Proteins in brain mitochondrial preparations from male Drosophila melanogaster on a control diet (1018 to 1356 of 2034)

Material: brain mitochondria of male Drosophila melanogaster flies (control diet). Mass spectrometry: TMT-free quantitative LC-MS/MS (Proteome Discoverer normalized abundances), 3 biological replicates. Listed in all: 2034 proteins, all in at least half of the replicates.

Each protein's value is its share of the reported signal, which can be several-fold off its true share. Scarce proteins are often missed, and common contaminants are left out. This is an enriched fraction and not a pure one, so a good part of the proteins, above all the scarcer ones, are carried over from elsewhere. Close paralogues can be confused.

| gene | name | abundance (ppm) |
| --- | --- | --- |
| 38C.55 | Lysosomal Pro-X carboxypeptidase | 92 |
| CG40498-RF | FI20903p1 | 91 |
| CG45076 | Uncharacterized protein CG45076 | 91 |
| Dmel\CG17816 | Nuclear protein MDM1 | 91 |
| Srp54 | LD29830p | 91 |
| eff | Ubiquitin-conjugating enzyme E2-17 kDa | 91 |
| Egm | Complex I assembly factor Egm, mitochondrial | 90 |
| dHspB8 | LD37169p | 90 |
| vkg | Viking, isoform A | 89 |
| GstT1 | Glutathione S transferase T1 | 89 |
| Prosbeta3 | Proteasome subunit beta type-3 | 89 |
| MAP1A | Methionine aminopeptidase | 89 |
| mahe | RNA helicase | 89 |
| ChT | High-affinity choline transporter 1 | 88 |
| ND-15 | Complex I-15 kDa | 88 |
| lwr | Dorsal interacting protein 4 | 88 |
| nolo | No long nerve cord, isoform C | 88 |
| ScpX | Non-specific lipid-transfer protein | 87 |
| GstE3 | FI01423p | 87 |
| Pfdn1 | GEO07746p1 | 87 |
| snRNP-U1-70K | U1 small nuclear ribonucleoprotein 70 kDa | 87 |
| Dic1 | BcDNA.GH02431 | 87 |
| pain | Transient receptor potential cation channel protein painless | 87 |
| Dmel\CG5903 | MICOS complex subunit | 87 |
| Manf | Mesencephalic astrocyte-derived neurotrophic factor homolog | 87 |
| CG17277 | Uncharacterized protein, isoform D | 86 |
| janA | Sex-regulated protein janus-A | 86 |
| Agpat3 | 1-Acylglycerol-3-phosphate O-acyltransferase 3, isoform E | 86 |
| Gasp | isoform A | 86 |
| Prosap | LD13733p | 86 |
| unc-13 | Unc-13, isoform E | 86 |
| ClpX | Caseinolytic protease chaperone subunit, isoform C | 86 |
| EMC1 | ER membrane protein complex subunit 1 | 86 |
| EMC8-9 | ER membrane protein complex subunit 8/9 homolog | 85 |
| atilla | Atilla, isoform B | 85 |
| rhea | Rhea, isoform B | 85 |
| ND-MWFE | Complex I-MWFE | 85 |
| GluClalpha | isoform J | 84 |
| bcn92 | LYR motif-containing protein 4 homolog | 84 |
| Ndg | Nidogen | 84 |
| Sec23 | Protein transport protein SEC23 | 84 |
| Cpr64Ad | Cuticular protein 64Ad | 84 |
| RpL37A | Large ribosomal subunit protein eL43 | 83 |
| Pfdn4 | Probable prefoldin subunit 4 | 83 |
| slf | HL04814p | 83 |
| Nap1 | LD21576p | 83 |
| TfIIS | Transcription elongation factor S-II | 83 |
| Grx3 | LD40224p | 83 |
| numb | Protein numb | 83 |
| Tdh | L-threonine 3-dehydrogenase, mitochondrial | 83 |
| orb2 | Orb2, isoform J | 83 |
| gw | Protein Gawky | 83 |
| Nrx-IV | FI12817p | 83 |
| Syn2 | FI16515p1 | 82 |
| AsnRS | Asparagine--tRNA ligase | 82 |
| Dmel\CG9812 | Uncharacterized protein, isoform D | 82 |
| eIF3l | Eukaryotic translation initiation factor 3 subunit L | 82 |
| Npc2h | GEO08227p1 | 81 |
| Rpn9 | 26S proteasome non-ATPase regulatory subunit 13 | 81 |
| Atpalpha | Sodium/potassium-transporting ATPase subunit alpha | 81 |
| Acn | Acinus, isoform A | 81 |
| l(2)k09913 | LD15586p | 81 |
| Vps60 | Charged multivesicular body protein 5 | 81 |
| Arpc4 | Actin-related protein 2/3 complex subunit 4 | 81 |
| Dmel\CG6028 | GH23390p | 81 |
| NdufA3 | NADH dehydrogenase [ubiquinone] 1 alpha subcomplex subunit 3 | 81 |
| BEST:CK00496 | Uncharacterized protein, isoform A | 81 |
| Fife | isoform D | 81 |
| Marc | FI02892p | 81 |
| Mfe2 | Peroxisomal multifunctional enzyme type 2 | 81 |
| Lon | Lon protease homolog, mitochondrial | 80 |
| Pex19 | Peroxin-19 | 80 |
| Ist1 | IST1 homolog | 80 |
| Dmel\CG44245 | Uncharacterized protein, isoform A | 79 |
| Fkbp39 | 39 kDa FK506-binding nuclear protein | 79 |
| pont | RuvB-like helicase 1 | 79 |
| STUB1 | Carboxy terminus of Hsp70-interacting protein | 79 |
| cindr | CIN85 and CD2AP related, isoform C | 79 |
| Dmel\CG5149 | MTOR-associated protein MEAK7 | 78 |
| Dmel\CG9917 | FI17510p1 | 78 |
| CaMKI | Calcium/calmodulin dependent protein kinase I | 78 |
| Capr | Caprin homolog | 78 |
| AspRS | Aspartate--tRNA ligase, cytoplasmic | 78 |
| CG7639 | SAM50-like protein CG7639 | 78 |
| Nrt | Neurotactin | 77 |
| Aldh-III | Aldehyde dehydrogenase type III, isoform Q | 77 |
| Sec31 | Secretory 31, isoform D | 77 |
| CHKov1 | CHK domain ov1 | 77 |
| LBR | Lamin-B receptor | 77 |
| Gss2 | Glutathione synthetase | 77 |
| amon | Neuroendocrine convertase 2 | 77 |
| Dmel\CG12024 | GH08896p | 77 |
| UQCR-Q | Complex III subunit 8 | 76 |
| Ssb-c31a | RNA polymerase II transcriptional coactivator | 76 |
| Dmel\CG32225 | Lysosome-associated membrane glycoprotein 2-like luminal domain-containing protein | 76 |
| CIAPIN1 | Anamorsin homolog | 76 |
| HmgZ | High mobility group protein Z | 76 |
| crhbp | IP18706p | 76 |
| Dmel\CG8149 | LD31448p | 76 |
| Pal2 | Peptidyl-alpha-hydroxyglycine alpha-amidating lyase 2 | 76 |
| Dmel\CG8003 | LD35289p | 75 |
| Syx7 | LD23667p | 75 |
| Sf3b3 | Splicing factor 3B subunit 3 | 75 |
| euc | Eucalyptus, isoform B | 75 |
| 13506 | FI23916p1 | 75 |
| CG13256 | GH12701p | 75 |
| Cont | Contactin | 75 |
| GstD9 | Glutathione S transferase D9, isoform A | 75 |
| kst | Karst, isoform E | 75 |
| La | La protein homolog | 74 |
| Cortactin | isoform A | 74 |
| Tim8 | Mitochondrial import inner membrane translocase subunit Tim8 | 74 |
| Dmel\CG9257 | Malectin domain-containing protein | 74 |
| Obp56a | General odorant-binding protein 56a | 74 |
| Nup358 | E3 SUMO-protein ligase RanBP2 | 74 |
| GS | Uncharacterized protein, isoform F | 73 |
| Dmel\CG7322 | RH57257p | 73 |
| CG5822 | LP22840p | 73 |
| Ccdc6 | LD23434p | 73 |
| Dmel\CG2258 | LD35927p | 73 |
| Sfxn2 | Sideroflexin-2 | 73 |
| Dlic | Dynein light intermediate chain | 73 |
| SmE | Probable small nuclear ribonucleoprotein E | 73 |
| Ac3 | Adenylate cyclase type 3 | 73 |
| Cpr64Ab | Cuticular protein 64Ab | 72 |
| Dmel\CG9344 | U6 snRNA-associated Sm-like protein LSm6 | 72 |
| Rpn13 | Proteasomal ubiquitin receptor ADRM1 homolog | 72 |
| Rpn12 | 26S proteasome non-ATPase regulatory subunit 8 | 72 |
| Dys | Dystrophin, isoform B | 72 |
| rdhB | GH05294p | 72 |
| Coa7 | Cytochrome c oxidase assembly factor 7 homolog | 72 |
| bai | Transmembrane emp24 domain-containing protein bai | 72 |
| krz | Kurtz arrestin | 71 |
| Calx | Na/Ca-exchange protein, isoform G | 71 |
| Arp2 | Actin-related protein 2 | 71 |
| Obp56d | General odorant-binding protein 56d | 71 |
| Epac | Exchange protein directly activated by cAMP, isoform E | 71 |
| CG9705 | Cold shock domain-containing protein CG9705 | 70 |
| GlyT | Transporter | 70 |
| mod | DNA-binding protein modulo | 70 |
| Rab3-GEF | MAP kinase-activating death domain protein | 70 |
| smp-30 | Regucalcin | 69 |
| Rbp6 | RNA-binding protein Musashi homolog Rbp6 | 69 |
| Ipp | Inositol polyphosphate 1-phosphatase | 69 |
| Spn | Spinophilin, isoform S | 69 |
| HisRS | Histidine--tRNA ligase | 69 |
| NP15.6 | Complex I-ESSS | 69 |
| CG15359 | GH27779p | 68 |
| Tapdelta | Signal sequence receptor subunit delta | 68 |
| aay | Phosphoserine phosphatase | 68 |
| Yp1 | Vitellogenin-1 | 68 |
| GM130 | Golgi matrix protein 130 kD | 68 |
| Scot | Succinyl-CoA:3-ketoacid-coenzyme A transferase, mitochondrial | 68 |
| Glut1 | Glucose transporter type 1 | 68 |
| Dmel\CG6707 | Phosphatidylinositol-4,5-bisphosphate 4-phosphatase | 68 |
| BcDNA:RE36920 | Heat shock factor-binding protein 1 | 68 |
| Dyb | Dystrobrevin, isoform F | 67 |
| CG3760 | Protein CDV3 homolog | 67 |
| Fas3 | FI17828p1 | 67 |
| cpa | F-actin-capping protein subunit alpha | 67 |
| Nedd8 | Ubiquitin-like protein NEDD8 | 67 |
| SmD1 | Probable small nuclear ribonucleoprotein Sm D1 | 67 |
| l(2)gl | Lethal(2) giant larvae protein | 67 |
| mor | Brahma associated protein 155 kDa | 66 |
| AnxB10 | Annexin B10 | 66 |
| PRL-1 | PRL-1 phosphatase | 66 |
| Dmel\CG8613 | RE10908p | 66 |
| Cds | Phosphatidate cytidylyltransferase, photoreceptor-specific | 66 |
| Src42A | Tyrosine-protein kinase Src42A | 66 |
| Cp190 | Centrosome-associated zinc finger protein Cp190 | 66 |
| RpL6 | 60S ribosomal protein L6 | 66 |
| bumpel | Brother of rumpel | 66 |
| Ugt35B1 | UDP-glucuronosyltransferase | 65 |
| Frq1 | Frequenin-1 | 65 |
| Sf3b2 | LD45152p | 65 |
| RpL35A | 60S ribosomal protein L35a | 65 |
| CG9059 | Venom dipeptidyl peptidase 4 | 65 |
| Dmel\CG30158 | FI21445p1 | 65 |
| Cyp9f2 | Probable cytochrome P450 9f2 | 65 |
| wuho | tRNA (guanine-N(7)-)-methyltransferase non-catalytic subunit wuho | 65 |
| Scamp | Secretory carrier-associated membrane protein | 65 |
| ND-B14.5B | NADH dehydrogenase [ubiquinone] 1 subunit C2 | 65 |
| CG1552 | Uncharacterized protein CG1552 | 64 |
| vimar | GTPase-GDP dissociation stimulator vimar | 64 |
| gammaSnap2 | Gamma-soluble NSF attachment protein | 64 |
| Dmel\CG13907 | GH22266p | 64 |
| Spase25 | Signal peptidase complex subunit 2 | 64 |
| sea | Citrate transport protein | 64 |
| VGlut | Vesicular glutamate transporter, isoform A | 64 |
| Dmel\CG14434 | Uncharacterized protein, isoform C | 64 |
| Ak3 | GTP:AMP phosphotransferase, mitochondrial | 63 |
| PPO2 | Phenoloxidase 2 | 63 |
| KrT95D | Krueppel target at 95D, isoform A | 63 |
| MCTS1 | Malignant T-cell-amplified sequence 1 homolog | 63 |
| OtopLc | Proton channel OtopLc | 63 |
| Glys | Glycogen [starch] synthase | 63 |
| Uck | Uridine kinase | 63 |
| BcDNA:GH04922 | Uncharacterized protein, isoform A | 62 |
| BicD | Bicaudal D, isoform D | 62 |
| Lpin | Phosphatidate phosphatase | 62 |
| epsilonCOP | Coatomer subunit epsilon | 62 |
| rogdi | Protein rogdi | 62 |
| glob1 | GEO09476p1 | 62 |
| MetRS | Methionine--tRNA ligase, cytoplasmic | 62 |
| mEFG1 | Elongation factor G, mitochondrial | 61 |
| CG14308 | Uncharacterized protein, isoform C | 61 |
| Atx2 | Ataxin-2 homolog | 61 |
| chb | CLIP-associating protein | 61 |
| CD98hc | CD98 heavy chain, isoform G | 61 |
| fbp | Fructose-bisphosphatase | 61 |
| Fib | rRNA 2'-O-methyltransferase fibrillarin | 61 |
| Dmel\CG9577 | Delta(3,5)-Delta(2,4)-dienoyl-CoA isomerase, mitochondrial | 60 |
| Tep4 | Thioester-containing protein 4, isoform C | 60 |
| sdt | Stardust, isoform G | 60 |
| Dmel\CG14715 | Peptidylprolyl isomerase | 60 |
| CG31063 | Uridine diphosphate glucose pyrophosphatase NUDT14 | 60 |
| jus | GH08757p | 60 |
| Sec22 | Secretory 22, isoform B | 60 |
| Creld | RE58433p | 59 |
| bur | Glutamine amidotransferase | 59 |
| BcDNA:SD01241 | FI14214p | 59 |
| Mtch | LD43650p | 59 |
| enc | Encore, isoform F | 59 |
| CG11017 | RE64176p | 59 |
| GCS2beta | Glucosidase 2 subunit beta | 59 |
| pr | 6-pyruvoyl tetrahydrobiopterin synthase | 59 |
| Dmel\CG13026 | Uncharacterized protein, isoform B | 59 |
| Dh44 | Diuretic hormone 44, isoform A | 58 |
| Snx1 | FI18122p1 | 58 |
| Lar | Protein-tyrosine-phosphatase | 58 |
| Prp6 | PRP6 homolog | 58 |
| CG1307 | Probable peptidyl-tRNA hydrolase 2 | 58 |
| CkIIalpha | Casein kinase II subunit alpha | 58 |
| TBCB | Tubulin-binding cofactor B | 57 |
| Nt5a | 5'-nucleotidase domain-containing protein 1 | 57 |
| Mi-2 | isoform B | 57 |
| ND-B18 | NADH dehydrogenase [ubiquinone] 1 beta subcomplex subunit 7 | 57 |
| Chro | isoform A | 57 |
| Pabp2 | Polyadenylate-binding protein 2 | 56 |
| Acsf2 | Medium-chain acyl-CoA ligase ACSF2, mitochondrial | 56 |
| Dmel\CG32638 | FI19011p1 | 56 |
| CG15028 | Uncharacterized protein, isoform B | 56 |
| Rab8 | LD44762p | 56 |
| Dmel\CG2004 | LD10016p | 56 |
| Dmel\CG5023 | GH21596p | 56 |
| up | Troponin T, skeletal muscle | 56 |
| Pect | ethanolamine-phosphate cytidylyltransferase | 56 |
| Vps13 | Intermembrane lipid transfer protein Vps13 | 56 |
| Gnpda | Glucosamine-6-phosphate deaminase | 56 |
| Eip55E | Gamma-cystathionase | 56 |
| CG32543 | Uncharacterized protein, isoform A | 56 |
| ND-B16.6 | Complex I-B16.6 | 55 |
| Dmel\CG11857 | Uncharacterized protein, isoform C | 55 |
| Treh | Trehalase | 55 |
| tws | Protein phosphatase PP2A 55 kDa regulatory subunit | 55 |
| HDAC6 | Histone deacetylase 6, isoform G | 55 |
| cg1316 | RE70333p | 55 |
| Cdc37 | Hsp90 co-chaperone Cdc37 | 55 |
| nocte | LP18708p | 55 |
| Dmel\CG1236 | Glyoxylate reductase/hydroxypyruvate reductase | 55 |
| AANATL2 | Arylalkylamine N-acetyltransferase-like 2 | 55 |
| primo-1 | Low molecular weight phosphotyrosine protein phosphatase 1 | 54 |
| Mtl | AT17867p | 54 |
| witty | IP04187p | 54 |
| CNPYb | Canopy b | 54 |
| beta'COP | Coatomer subunit beta' | 54 |
| Dmel\CG8507 | LD29322p | 54 |
| Dmel\CG13601 | Uncharacterized protein, isoform B | 54 |
| boca | LDLR chaperone boca | 54 |
| Zn72D | Zinc-finger protein at 72D, isoform B | 54 |
| Dmel\CG3270 | FAD-dependent oxidoreductase domain-containing protein 1 | 54 |
| Fbp2 | Fat body protein 2 | 54 |
| Ptp99A | Protein-tyrosine-phosphatase | 54 |
| Dmel\CG13108 | RH63449p | 53 |
| EMC10 | ER membrane protein complex subunit 10 | 53 |
| CG31367 | AT20168p | 53 |
| Prx6005 | Peroxiredoxin 6005 | 53 |
| BcDNA:RH54117 | Uncharacterized protein, isoform C | 53 |
| Dmel\CG3662 | Integral membrane protein 2 | 53 |
| Dmel\CG10126 | GH08978p | 53 |
| NAT1 | isoform D | 53 |
| Cyp12a4 | Probable cytochrome P450 12a4, mitochondrial | 53 |
| Dmel\CG5044 | 3-hydroxyisobutyryl-CoA hydrolase, mitochondrial | 53 |
| Dmel\CG3638 | Protein tweety homolog | 53 |
| Ubc10 | Ubiquitin-conjugating enzyme E2-18 kDa | 53 |
| eRF1 | Eukaryotic peptide chain release factor subunit 1 | 53 |
| DCP1 | Decapping protein 1, isoform A | 53 |
| spartin | Protein spartin | 53 |
| colt | Congested-like trachea protein | 53 |
| Dmel\CG10184 | LD34157p | 52 |
| Rdl | Resistant to dieldrin, isoform E | 52 |
| Dmel\CG12237 | LP01149p | 52 |
| Cyp6g1 | Cytochrome P450 6g1 | 52 |
| trc | Serine/threonine-protein kinase tricornered | 52 |
| Mcr | LD23292p | 52 |
| Pi4KIIIalpha | Phosphatidylinositol 4-kinase III alpha, isoform D | 52 |
| CG17202 | c-Myc-binding protein homolog | 52 |
| Pfdn2 | Probable prefoldin subunit 2 | 52 |
| mRRF1 | Ribosome-recycling factor, mitochondrial | 52 |
| TIM14 | Uncharacterized protein, isoform B | 52 |
| AMPdeam | AMP deaminase | 52 |
| Sxl | Sex lethal, isoform X | 51 |
| Cyp28d1 | Probable cytochrome P450 28d1 | 51 |
| anon-EST:Posey262 | SD22308p | 51 |
| Mob4 | MOB kinase activator-like 4 | 51 |
| Gfat2 | Glutamine--fructose-6-phosphate transaminase (isomerizing) | 51 |
| Tango11 | Transport and Golgi organization protein 11 | 51 |
| caz | RNA-binding protein cabeza | 51 |
| CG15684 | Oxysterol-binding protein | 51 |
| Nak | Numb-associated kinase, isoform A | 51 |
| Pde9 | Phosphodiesterase | 51 |
| Karybeta3 | FI07923p | 51 |
| rumpel | FI02094p | 50 |
| sra | Protein sarah | 50 |
| CSN4 | COP9 signalosome complex subunit 4 | 50 |
| eIF4E1 | Eukaryotic translation initiation factor 4E1 | 50 |
| fray | Frayed, isoform J | 50 |
| CG14261 | Uncharacterized protein, isoform G | 50 |
| Dmel\CG9281 | ATP-binding cassette sub-family F member 2 | 50 |
| Con | isoform B | 50 |
| Sec16 | Secretory 16, isoform I | 50 |
| tsu | RNA-binding protein 8A | 50 |
| jeb | GH16255p | 49 |
| asrij | Asrij, isoform B | 49 |
| yellow-c | Protein yellow | 49 |
| Dmel\CG4390 | S-formylglutathione hydrolase | 49 |
| Fatp1 | Fatty acid transport protein 1, isoform F | 49 |
| Ccp84Ag | Ccp84Ag | 49 |
| RSG7 | LP21163p | 49 |
| Srp68 | Signal recognition particle subunit SRP68 | 49 |
| Dmel\CG1890 | Tubulin-specific chaperone A | 49 |
| nst | Phosphoacetylglucosamine mutase | 49 |
| GILT1 | GILT-like protein 1 | 49 |
| rdgBbeta | Cytoplasmic phosphatidylinositol transfer protein 1 | 49 |
| Dmel\CG5567 | FI11325p | 49 |
| Usp30 | Ubiquitin carboxyl-terminal hydrolase 30 homolog | 49 |
| LSm7 | U6 snRNA-associated Sm-like protein LSm7 | 49 |
| eIF3g1 | Eukaryotic translation initiation factor 3 subunit G-1 | 48 |
| Dmel\CG31548 | Ketoreductase domain-containing protein | 48 |